Equus caballus transmembrane protein 205 (TMEM205)

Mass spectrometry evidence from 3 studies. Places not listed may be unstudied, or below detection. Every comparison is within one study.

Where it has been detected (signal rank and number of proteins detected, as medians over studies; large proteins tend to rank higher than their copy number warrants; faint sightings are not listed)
* left ventricle — no. 1500 of 3600 (2 studies, 1300 to 1700)
* right ventricle — no. 1900 of 4600 (1 study)
* right atrium — no. 1900 of 3900 (2 studies, 1700 to 2100)
* left atrium — no. 1900 of 3800 (2 studies, 1200 to 2600)
* deep digital flexor tendon — no. 2000 of 3900 (1 study)
* superficial digital flexor tendon — no. 2800 of 4600 (1 study)